Title: Chlorocebus sabaeus KNSTRN, Kinetochore localized astrin (SPAG5) binding protein [A0A0D9R587]

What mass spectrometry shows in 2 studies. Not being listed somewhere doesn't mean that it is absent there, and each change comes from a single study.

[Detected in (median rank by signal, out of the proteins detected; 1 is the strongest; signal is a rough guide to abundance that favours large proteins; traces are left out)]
- COS-7 cells — #3200 of 7900 (1 study)
- Vero E6 cells — #3600 of 6100 (1 study)
- Vero E6 cells (Chlorocebus sabaeus with Severe acute respiratory syndrome coronavirus 2) — #4200 of 6100 (1 study)

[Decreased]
- SARS-CoV-2 infection (24 h) vs mock [Vero E6 African green monkey kidney cells]: 1.4-fold (n=3)